Coiled-coil domain-containing protein 39 (CCDC39), Sus scrofa

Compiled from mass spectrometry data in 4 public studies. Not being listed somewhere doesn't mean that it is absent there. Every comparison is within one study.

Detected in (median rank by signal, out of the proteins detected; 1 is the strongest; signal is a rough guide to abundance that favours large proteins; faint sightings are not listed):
- sperm [#700 of 1500 (2 studies, 380 to 1000)]
- sperm [#790 of 1700 (1 study)]
- pancreatic ductal organoids [#2600 of 8300 (1 study)]